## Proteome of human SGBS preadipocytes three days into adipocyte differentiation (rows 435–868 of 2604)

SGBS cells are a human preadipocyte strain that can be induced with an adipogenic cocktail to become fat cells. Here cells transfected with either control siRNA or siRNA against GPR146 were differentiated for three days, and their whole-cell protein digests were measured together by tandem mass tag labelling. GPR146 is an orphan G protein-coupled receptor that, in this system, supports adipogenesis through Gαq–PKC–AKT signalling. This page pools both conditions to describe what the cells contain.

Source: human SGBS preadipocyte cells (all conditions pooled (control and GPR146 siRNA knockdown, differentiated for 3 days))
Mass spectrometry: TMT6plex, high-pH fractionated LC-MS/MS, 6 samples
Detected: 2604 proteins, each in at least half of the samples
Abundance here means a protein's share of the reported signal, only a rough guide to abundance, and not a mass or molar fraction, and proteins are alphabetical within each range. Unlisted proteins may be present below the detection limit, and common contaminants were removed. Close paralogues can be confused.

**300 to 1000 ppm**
ACAT1 Acetyl-CoA acetyltransferase, mitochondrial
ACO1 Cytoplasmic aconitate hydratase
ACSL3 Fatty acid CoA ligase Acsl3
ACTR1A Alpha-centractin
ACTR2 Actin-related protein 2
ADA Adenosine deaminase
ADAMTS1 A disintegrin and metalloproteinase with thrombospondin motifs 1
ADD3 Gamma-adducin
AFG3L2 Mitochondrial inner membrane m-AAA protease component AFG3L2
AGPS Alkyldihydroxyacetonephosphate synthase, peroxisomal
AHCYL1 S-adenosylhomocysteine hydrolase-like protein 1
AHNAK2 Protein AHNAK2
AK1 Adenylate kinase isoenzyme 1
AK2 Adenylate kinase 2, mitochondrial
AK3 GTP:AMP phosphotransferase AK3, mitochondrial
AKR1C1 Aldo-keto reductase family 1 member C1
ALDH18A1 Delta-1-pyrroline-5-carboxylate synthase
ALDH6A1 Methylmalonate-semialdehyde/malonate-semialdehyde dehydrogenase [acylating], mitochondrial
ALDH7A1 Alpha-aminoadipic semialdehyde dehydrogenase
ANP32B Acidic leucine-rich nuclear phosphoprotein 32 family member B
AOX1 Aldehyde oxidase
AP2A2 AP-2 complex subunit alpha-2
AP3B1 AP-3 complex subunit beta-1
AP3D1 AP-3 complex subunit delta-1
APEX1 DNA repair nuclease/redox regulator APEX1
API5 Apoptosis inhibitor 5
APOE Apolipoprotein E
APOL2 Apolipoprotein L2
ARF1 ADP-ribosylation factor 1
ARPC2 Actin-related protein 2/3 complex subunit 2
ARPC3 Actin-related protein 2/3 complex subunit 3
ARPC5 Actin-related protein 2/3 complex subunit 5
ATAD3A ATPase family AAA domain-containing protein 3A
ATP2B4 Plasma membrane calcium-transporting ATPase 4
ATP5IF1 ATPase inhibitor, mitochondrial
ATP5PD ATP synthase peripheral stalk subunit d, mitochondrial
BAG3 BAG family molecular chaperone regulator 3
BANF1 Barrier-to-autointegration factor
BCAP31 B-cell receptor-associated protein 31
BCL2L13 Bcl-2-like protein 13
BLVRB Flavin reductase (NADPH)
BSG Basigin
BTF3 Transcription factor BTF3
BTF3L4 Transcription factor BTF3 homolog 4
CAD Multifunctional protein CAD
CAMK2D Calcium/calmodulin-dependent protein kinase type II subunit delta
CAPN1 Calpain-1 catalytic subunit
CARS1 Cysteine--tRNA ligase, cytoplasmic
CBR1 Carbonyl reductase [NADPH] 1
CBX3 Chromobox protein homolog 3
CD109 CD109 antigen
CD59 CD59 glycoprotein
CD81 CD81 antigen
CDC37 Hsp90 co-chaperone Cdc37
CDC42 Cell division control protein 42 homolog
CDC42BPB Serine/threonine-protein kinase MRCK beta
CDH13 Cadherin-13
CFL2 Cofilin-2
CKAP5 Cytoskeleton-associated protein 5
CMPK1 UMP-CMP kinase
CNN2 Calponin-2
COLGALT1 Procollagen galactosyltransferase 1
COPE Coatomer subunit epsilon
CORO1B Coronin-1B
COX4I1 Cytochrome c oxidase subunit 4 isoform 1, mitochondrial
COX5B Cytochrome c oxidase subunit 5B, mitochondrial
CRIP1 Cysteine-rich protein 1
CRK Adapter molecule crk
CRTAP Cartilage-associated protein
CS Citrate synthase, mitochondrial
CSDE1 Cold shock domain-containing protein E1
CSE1L Exportin-2
CSTB Cystatin-B
CTNNB1 Catenin beta-1
DARS1 Aspartate--tRNA ligase, cytoplasmic
DBI Acyl-CoA-binding protein
DBN1 Drebrin
DBT Lipoamide acyltransferase component of branched-chain alpha-keto acid dehydrogenase complex, mitochondrial
DCTN1 Dynactin subunit 1
DDX3X ATP-dependent RNA helicase DDX3X
DECR1 2,4-dienoyl-CoA reductase [(3E)-enoyl-CoA-producing], mitochondrial
DLAT Dihydrolipoyllysine-residue acetyltransferase component of pyruvate dehydrogenase complex, mitochondrial
DLD Dihydrolipoyl dehydrogenase, mitochondrial
DNAJA2 DnaJ homolog subfamily A member 2
DNAJB11 DnaJ homolog subfamily B member 11
DNM2 Dynamin-2
DOCK11 Dedicator of cytokinesis protein 11
DYNC1I2 Cytoplasmic dynein 1 intermediate chain 2
DYNC1LI1 Cytoplasmic dynein 1 light intermediate chain 1
DYNC1LI2 Cytoplasmic dynein 1 light intermediate chain 2
DYNLL1 Dynein light chain 1, cytoplasmic
DYNLL2 Dynein light chain 2, cytoplasmic
ECH1 Delta(3,5)-Delta(2,4)-dienoyl-CoA isomerase, mitochondrial
ECHS1 Enoyl-CoA hydratase, mitochondrial
ECPAS Proteasome adapter and scaffold protein ECM29
EEF1B2 Elongation factor 1-beta
EFHD2 EF-hand domain-containing protein D2
EIF1 Eukaryotic translation initiation factor 1
EIF2S3 Eukaryotic translation initiation factor 2 subunit 3
EIF3B Eukaryotic translation initiation factor 3 subunit B
EIF3C Eukaryotic translation initiation factor 3 subunit C
EIF3D Eukaryotic translation initiation factor 3 subunit D
EIF3G Eukaryotic translation initiation factor 3 subunit G
EIF3H Eukaryotic translation initiation factor 3 subunit H
EIF4A3 Eukaryotic initiation factor 4A-III
EIF5 Eukaryotic translation initiation factor 5
EIF5B Eukaryotic translation initiation factor 5B
EIF6 Eukaryotic translation initiation factor 6
ELOB Elongin-B
EMILIN1 EMILIN-1
ERAP1 Endoplasmic reticulum aminopeptidase 1
ERP29 Endoplasmic reticulum resident protein 29
ESD S-formylglutathione hydrolase
ESYT1 Extended synaptotagmin-1
ETFA Electron transfer flavoprotein subunit alpha, mitochondrial
ETFB Electron transfer flavoprotein subunit beta
FAM114A1 Protein NOXP20
FAM120A Constitutive coactivator of PPAR-gamma-like protein 1
FAP Prolyl endopeptidase FAP
FBL rRNA 2'-O-methyltransferase fibrillarin
FH Fumarate hydratase, mitochondrial
FHL2 Four and a half LIM domains protein 2
FKBP4 Peptidyl-prolyl cis-trans isomerase FKBP4
FSTL1 Follistatin-related protein 1
G3BP1 Ras GTPase-activating protein-binding protein 1
GALNT2 Polypeptide N-acetylgalactosaminyltransferase 2
GART Trifunctional purine biosynthetic protein adenosine-3
GATD3B Glutamine amidotransferase-like class 1 domain-containing protein 3B, mitochondrial
GBA1 Lysosomal acid glucosylceramidase
GDI1 Rab GDP dissociation inhibitor alpha
GLG1 Golgi apparatus protein 1
GLO1 Lactoylglutathione lyase
GLUD1 Glutamate dehydrogenase 1, mitochondrial
GMFB Glia maturation factor beta
GNS N-acetylglucosamine-6-sulfatase
GOLGA3 Golgin subfamily A member 3
GOLGB1 Golgin subfamily B member 1
GOT1 Aspartate aminotransferase, cytoplasmic
GOT2 Aspartate aminotransferase, mitochondrial
GPX1 Glutathione peroxidase 1
GRHPR Glyoxylate reductase/hydroxypyruvate reductase
GRPEL1 GrpE protein homolog 1, mitochondrial
GSDME Gasdermin-E
GSS Glutathione synthetase
H3C1 Histone H3.1
HADH Hydroxyacyl-coenzyme A dehydrogenase, mitochondrial
HARS1 Histidine--tRNA ligase, cytoplasmic
HEXA Beta-hexosaminidase subunit alpha
HEXB Beta-hexosaminidase subunit beta
HIBADH 3-hydroxyisobutyrate dehydrogenase, mitochondrial
HK2 Hexokinase-2
HLA-C HLA class I histocompatibility antigen, C alpha chain
HMGN1 Non-histone chromosomal protein HMG-14
HMOX1 Heme oxygenase 1
HNRNPA0 Heterogeneous nuclear ribonucleoprotein A0
HNRNPA3 Heterogeneous nuclear ribonucleoprotein A3
HNRNPDL Heterogeneous nuclear ribonucleoprotein D-like
HNRNPF Heterogeneous nuclear ribonucleoprotein F
HNRNPH1 Heterogeneous nuclear ribonucleoprotein H
HNRNPL Heterogeneous nuclear ribonucleoprotein L
HUWE1 E3 ubiquitin-protein ligase HUWE1
IKBIP Inhibitor of nuclear factor kappa-B kinase-interacting protein
IPO7 Importin-7
ITGA5 Integrin alpha-5
ITGAV Integrin alpha-V
ITGB5 Integrin beta-5
ITSN1 Intersectin-1
JPT1 Jupiter microtubule associated homolog 1
KARS1 Lysine--tRNA ligase
KPNA4 Importin subunit alpha-3
LETM1 Mitochondrial proton/calcium exchanger protein
LONP1 Lon protease homolog, mitochondrial
LRRC47 Leucine-rich repeat-containing protein 47
LTA4H Leukotriene A-4 hydrolase
MACROH2A1 Core histone macro-H2A.1
MANF Mesencephalic astrocyte-derived neurotrophic factor
MAPK1 Mitogen-activated protein kinase 1
MATR3 Matrin-3
ME1 NADP-dependent malic enzyme
MESD LRP chaperone MESD
MFGE8 Lactadherin
MIA3 Transport and Golgi organization protein 1 homolog
MLEC Malectin
MTPN Myotrophin
MYO1B Unconventional myosin-Ib
NAA15 N-alpha-acetyltransferase 15, NatA auxiliary subunit
NAGK N-acetyl-D-glucosamine kinase
NANS N-acetylneuraminate-9-phosphate synthase
NAP1L1 Nucleosome assembly protein 1-like 1
NARS1 Asparagine--tRNA ligase, cytoplasmic
NDUFS3 NADH dehydrogenase [ubiquinone] iron-sulfur protein 3, mitochondrial
NES Nestin
NOMO2 BOS complex subunit NOMO2
NONO Non-POU domain-containing octamer-binding protein
NOP58 Nucleolar protein 58
NQO1 NAD(P)H dehydrogenase [quinone] 1
NSF Vesicle-fusing ATPase
NUCKS1 Nuclear ubiquitous casein and cyclin-dependent kinase substrate 1
NUDC Nuclear migration protein nudC
NUDT5 ADP-sugar pyrophosphatase
NUP93 Nuclear pore complex protein Nup93
NUTF2 Nuclear transport factor 2
OAT Ornithine aminotransferase, mitochondrial
OPA1 Dynamin-like GTPase OPA1, mitochondrial
OPTN Optineurin
P3H3 Prolyl 3-hydroxylase 3
PABPC4 Polyadenylate-binding protein 4
PAFAH1B1 Platelet-activating factor acetylhydrolase IB subunit beta
PAICS Bifunctional phosphoribosylaminoimidazole carboxylase/phosphoribosylaminoimidazole succinocarboxamide synthetase
PAPSS2 Bifunctional 3'-phosphoadenosine 5'-phosphosulfate synthase 2
PCYT2 Ethanolamine-phosphate cytidylyltransferase
PDAP1 28 kDa heat- and acid-stable phosphoprotein
PDCD4 Programmed cell death protein 4
PDHB Pyruvate dehydrogenase E1 component subunit beta, mitochondrial
PEX19 Peroxisomal biogenesis factor 19
PFKL ATP-dependent 6-phosphofructokinase, liver type
PFKP ATP-dependent 6-phosphofructokinase, platelet type
PFN2 Profilin-2
PGM1 Phosphoglucomutase-1
PGRMC1 Membrane-associated progesterone receptor component 1
PGRMC2 Membrane-associated progesterone receptor component 2
PHB2 Prohibitin-2
PHLDB1 Pleckstrin homology-like domain family B member 1
PITRM1 Presequence protease, mitochondrial
PLEKHO2 Pleckstrin homology domain-containing family O member 2
PLOD1 Procollagen-lysine,2-oxoglutarate 5-dioxygenase 1
PLOD2 Procollagen-lysine,2-oxoglutarate 5-dioxygenase 2
PLOD3 Multifunctional procollagen lysine hydroxylase and glycosyltransferase LH3
PLPP3 Phospholipid phosphatase 3
PPP1CB Serine/threonine-protein phosphatase PP1-beta catalytic subunit
PPP1R12A Protein phosphatase 1 regulatory subunit 12A
PPP1R7 Protein phosphatase 1 regulatory subunit 7
PRKAR1A cAMP-dependent protein kinase type I-alpha regulatory subunit
PRMT1 Protein arginine N-methyltransferase 1
PSMA1 Proteasome subunit alpha type-1
PSMA3 Proteasome subunit alpha type-3
PSMA4 Proteasome subunit alpha type-4
PSMA7 Proteasome subunit alpha type-7
PSMB1 Proteasome subunit beta type-1
PSMC1 26S proteasome regulatory subunit 4
PSMC3 26S proteasome regulatory subunit 6A
PSMC4 26S proteasome regulatory subunit 6B
PSMD10 26S proteasome non-ATPase regulatory subunit 10
PSMD11 26S proteasome non-ATPase regulatory subunit 11
PSMD13 26S proteasome non-ATPase regulatory subunit 13
PSMD3 26S proteasome non-ATPase regulatory subunit 3
PSMD4 26S proteasome non-ATPase regulatory subunit 4
PSMD6 26S proteasome non-ATPase regulatory subunit 6
PSME1 Proteasome activator complex subunit 1
PSME2 Proteasome activator complex subunit 2
PTGES3 Prostaglandin E synthase 3
PTGIS Prostacyclin synthase
PTGR1 Prostaglandin reductase 1
PTMS Parathymosin
PXDN Peroxidasin homolog
PYGL Glycogen phosphorylase, liver form
QARS1 Glutamine--tRNA ligase
RAB14 Ras-related protein Rab-14
RAB18 Ras-related protein Rab-18
RAB5A Ras-related protein Rab-5A
RAB5C Ras-related protein Rab-5C
RAB7A Ras-related protein Rab-7a
RALA Ras-related protein Ral-A
RANBP2 E3 SUMO-protein ligase RanBP2
RAP1B Ras-related protein Rap-1b
RAP1GDS1 Rap1 GTPase-GDP dissociation stimulator 1
RBM25 RNA-binding protein 25
RDX Radixin
RNPEP Aminopeptidase B
RPL11 Large ribosomal subunit protein uL5
RPL13 Large ribosomal subunit protein eL13
RPL15 Large ribosomal subunit protein eL15
RPL17 Large ribosomal subunit protein uL22
RPL18A Large ribosomal subunit protein eL20
RPL21 Large ribosomal subunit protein eL21
RPL23 Large ribosomal subunit protein uL14
RPL23A Large ribosomal subunit protein uL23
RPL27 Large ribosomal subunit protein eL27
RPL6 Large ribosomal subunit protein eL6
RPL7 Large ribosomal subunit protein uL30
RPL7A Large ribosomal subunit protein eL8
RPL9 Large ribosomal subunit protein uL6
RPLP0 Large ribosomal subunit protein uL10
RPS17 Small ribosomal subunit protein eS17
RPS2 Small ribosomal subunit protein uS5
RPS28 Small ribosomal subunit protein eS28
RPS8 Small ribosomal subunit protein eS8
RPS9 Small ribosomal subunit protein uS4
RSL1D1 Ribosomal L1 domain-containing protein 1
RSU1 Ras suppressor protein 1
RTCB RNA-splicing ligase RtcB homolog
RTRAF RNA transcription, translation and transport factor protein
RUVBL1 RuvB-like 1
RUVBL2 RuvB-like 2
S100A13 Protein S100-A13
SAFB Scaffold attachment factor B1
SAMHD1 Deoxynucleoside triphosphate triphosphohydrolase SAMHD1
SAMM50 Sorting and assembly machinery component 50 homolog
SBDS Ribosome maturation protein SBDS
SCP2 Sterol carrier protein 2
SDF4 45 kDa calcium-binding protein
SEC13 Protein SEC13 homolog
SEC23A Protein transport protein Sec23A
SET Protein SET
SF3B3 Splicing factor 3B subunit 3
SFXN3 Sideroflexin-3
SH3BGRL Adapter SH3BGRL
SHMT2 Serine hydroxymethyltransferase, mitochondrial
SKP1 S-phase kinase-associated protein 1
SLC25A11 Mitochondrial 2-oxoglutarate/malate carrier protein
SLC25A24 Mitochondrial adenyl nucleotide antiporter SLC25A24
SLC25A6 ADP/ATP translocase 3
SNRNP200 U5 small nuclear ribonucleoprotein 200 kDa helicase
SNRPD2 Small nuclear ribonucleoprotein Sm D2
SNX2 Sorting nexin-2
SNX9 Sorting nexin-9
SOD1 Superoxide dismutase [Cu-Zn]
SOD2 Superoxide dismutase [Mn], mitochondrial
SPARC SPARC
SPART Spartin
SPCS2 Signal peptidase complex subunit 2
SRP54 Signal recognition particle subunit SRP54
SRP68 Signal recognition particle subunit SRP68
SRP72 Signal recognition particle subunit SRP72
SRRT Serrate RNA effector molecule homolog
SRSF1 Serine/arginine-rich splicing factor 1
SRSF4 Serine/arginine-rich splicing factor 4
SSBP1 Single-stranded DNA-binding protein, mitochondrial
SSR1 Translocon-associated protein subunit alpha
STAT3 Signal transducer and activator of transcription 3
STOML2 Stomatin-like protein 2, mitochondrial
STT3A Dolichyl-diphosphooligosaccharide--protein glycosyltransferase subunit STT3A
SUCLG2 Succinate--CoA ligase [GDP-forming] subunit beta, mitochondrial
SUN2 SUN domain-containing protein 2
TALDO1 Transaldolase
TBCA Tubulin-specific chaperone A
THRAP3 Thyroid hormone receptor-associated protein 3
TM9SF3 Transmembrane 9 superfamily member 3
TMED10 Transmembrane emp24 domain-containing protein 10
TMED2 Transmembrane emp24 domain-containing protein 2
TMEM43 Transmembrane protein 43
TMOD3 Tropomodulin-3
TNPO1 Transportin-1
TOR1AIP1 Torsin-1A-interacting protein 1
TPD52L2 Tumor protein D54
TPM2 Tropomyosin beta chain
TRA2B Transformer-2 protein homolog beta
TRAP1 Heat shock protein 75 kDa, mitochondrial
TRIM25 E3 ubiquitin/ISG15 ligase TRIM25
TRIM28 Transcription intermediary factor 1-beta
TSN Translin
TUBA1A Tubulin alpha-1A chain
TUBB6 Tubulin beta-6 chain
TXNL1 Thioredoxin-like protein 1
UBA2 SUMO-activating enzyme subunit 2
UBAP2L Ubiquitin-associated protein 2-like
UBE2I SUMO-conjugating enzyme UBC9
UBE2L3 Ubiquitin-conjugating enzyme E2 L3
UCHL1 Ubiquitin carboxyl-terminal hydrolase isozyme L1
UPF1 Regulator of nonsense transcripts 1
UQCRC1 Cytochrome b-c1 complex subunit 1, mitochondrial
VAPA Vesicle-associated membrane protein-associated protein A
VARS1 Valine--tRNA ligase
VAT1 Synaptic vesicle membrane protein VAT-1 homolog
VBP1 Prefoldin subunit 3
VDAC3 Non-selective voltage-gated ion channel VDAC3
VPS26A Vacuolar protein sorting-associated protein 26A
VPS29 Vacuolar protein sorting-associated protein 29
WASHC2A WASH complex subunit 2A
ZMPSTE24 CAAX prenyl protease 1 homolog
ZYX Zyxin

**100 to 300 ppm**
ABCF1 ATP-binding cassette sub-family F member 1
ACAA1 3-ketoacyl-CoA thiolase, peroxisomal
ALCAM CD166 antigen
AP1B1 AP-1 complex subunit beta-1
ARMT1 Damage-control phosphatase ARMT1
CD99 CD99 antigen
CLASP1 CLIP-associating protein 1
CNPY2 Protein canopy homolog 2
COL18A1 Collagen alpha-1(XVIII) chain
DBNL Drebrin-like protein
DDX19B ATP-dependent RNA helicase DDX19B
DDX21 Nucleolar RNA helicase 2
DNAJC13 DnaJ homolog subfamily C member 13
DPP7 Dipeptidyl peptidase 2
EEF1E1 Eukaryotic translation elongation factor 1 epsilon-1
EIF3L Eukaryotic translation initiation factor 3 subunit L
ETFDH Electron transfer flavoprotein-ubiquinone oxidoreductase, mitochondrial
FAH Fumarylacetoacetase
FKBP3 Peptidyl-prolyl cis-trans isomerase FKBP3
GLRX Glutaredoxin-1
GTF2I General transcription factor II-I
HNRNPUL1 Heterogeneous nuclear ribonucleoprotein U-like protein 1
HSD11B1 11-beta-hydroxysteroid dehydrogenase 1
HSPE1 10 kDa heat shock protein, mitochondrial
LAP3 Cytosol aminopeptidase
LMAN2 Vesicular integral-membrane protein VIP36
MCTS1 Malignant T-cell-amplified sequence 1
METAP2 Methionine aminopeptidase 2
NACA Nascent polypeptide-associated complex subunit alpha
NAPA Alpha-soluble NSF attachment protein
NOTCH2 Neurogenic locus notch homolog protein 2
OGA Protein O-GlcNAcase
OXSR1 Serine/threonine-protein kinase OSR1
PAK2 Serine/threonine-protein kinase PAK 2
PDGFRB Platelet-derived growth factor receptor beta
PEPD Xaa-Pro dipeptidase
PGM3 Phosphoacetylglucosamine mutase
PSMD12 26S proteasome non-ATPase regulatory subunit 12
PSMD9 26S proteasome non-ATPase regulatory subunit 9
RAB2A Ras-related protein Rab-2A
RAB3GAP2 Rab3 GTPase-activating protein non-catalytic subunit
RPL36 Large ribosomal subunit protein eL36
RPL36A Large ribosomal subunit protein eL42
RPS12 Small ribosomal subunit protein eS12
RPS26 Small ribosomal subunit protein eS26
RPS3A Small ribosomal subunit protein eS1
SELENBP1 Methanethiol oxidase
SERF2 Small EDRK-rich factor 2
SERPINE1 Plasminogen activator inhibitor 1
SF3A1 Splicing factor 3A subunit 1
SMS Spermine synthase
SNX1 Sorting nexin-1
SRPRB Signal recognition particle receptor subunit beta
SUCLA2 Succinate--CoA ligase [ADP-forming] subunit beta, mitochondrial
TFRC Transferrin receptor protein 1
TGM2 Protein-glutamine gamma-glutamyltransferase 2
THBS1 Thrombospondin-1
TIMM44 Mitochondrial import inner membrane translocase subunit TIM44
TPP2 Tripeptidyl-peptidase 2
TXNRD1 Thioredoxin reductase 1, cytoplasmic
UQCRFS1 Cytochrome b-c1 complex subunit Rieske, mitochondrial
UQCRH Cytochrome b-c1 complex subunit 6, mitochondrial
USP7 Ubiquitin carboxyl-terminal hydrolase 7